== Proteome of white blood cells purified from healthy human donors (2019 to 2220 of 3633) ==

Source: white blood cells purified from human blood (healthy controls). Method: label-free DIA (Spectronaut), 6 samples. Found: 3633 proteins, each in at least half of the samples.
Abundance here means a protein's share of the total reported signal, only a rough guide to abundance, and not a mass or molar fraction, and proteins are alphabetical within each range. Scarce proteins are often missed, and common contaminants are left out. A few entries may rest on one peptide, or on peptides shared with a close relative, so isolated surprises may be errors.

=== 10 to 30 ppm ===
A2M
ABCC4
ABCD3
ACSL5
ACSS2
ADD1
ADPGK
AGO1
AHNAK
AHSG
AIMP2
AKT2
ARAF
ARF5
ARHGAP9
ATP11B
ATP13A1
ATP5PB
ATP6AP1
ATP6V0D1
BRIX1
CAMK1
CBX5
CCAR1
CCDC6
CCNY
CCT2
CD200R1
CD55
CD59
CHMP1A
CKAP4
CLCN4
COPS5
CRAT
CRTAP
CSTF3
CUL2
CUL4B
CYB5R4
DBR1
DCUN1D1
DENND2D
DIABLO
DLD
DNAJB6
DNM1
DNMBP
DOCK10
DOK2
DRG1
DSTN
ECE1
EIF1AY/EIF1AX
EIF1B/EIF1
EIF3J
EIF4A2
EIF4H
ELOC
EMC3
EML3
EPS15L1
ETHE1
FKBP8
FPR1
FRY
FUS
GALNT1
GC
GCLC
GFPT1
GFUS
GGA3
GK
GLA
GLG1
GLOD4
GMPR
GMPR2
GNG5
GNPAT
HIBCH
HSPB1
HTATIP2
ICAM2
IDE
IDH3G
IFI30
IGHV3-7
ITPR2
ITPRIP
JAK3
JAML
KBTBD11
KCNH2
LILRA6
LIMD2
LXN
LYPLAL1
METAP2
MOB3C
MTCH1
MYO5A
NCAPD2
NCBP1
NCKIPSD
NDUFA5
NDUFS7
NID2
NIF3L1
NLRX1
NME3
NOP56
NRDC
NUDT16
NUMB
NUP50
OARD1
OGT
OSGEP
OTULIN
OXSR1
PAPSS1
PCTP
PDE12
PDS5B
PFDN6
PGAM5
PGRMC1
PHKA2
PHKB
PILRA
PIP4K2C
PNKD
PNPO
POFUT1
PPA1
PPP2R5C
PPP5C
PPP6C
PRKAR2B
PSMD14
PTK2
RAB1A
RAB31
RAB3GAP2
RANBP3
RANGAP1
RARS1
RDH14
RELA
RHOF
RNASET2
RNF213
RPL36A/RPL36AL
RPL9
RTN1
SAMM50
SEC23B
SEC61G
SEC63
SERPINE1
SF3A1
SHOC2
SIRPB1
SKIC8
SLC37A4
SLC8B1
SLC9A1
SLIRP
SMARCC2
SMARCD2
SMS
SNX17
SNX6
SRM
STRN4
SUCLG1
SUGT1
SWAP70
SZT2
TACC1
TBXA2R
TC2N
TGOLN2
THOP1
TIMM44
TIPRL
TNIP1
TNPO3
TOM1
TOMM70
TTC27
TUBB2B
UBA5
UBE3C
UBTF
UBXN6
UCHL5
VPS11
WASH3P/WASH2P
WASHC4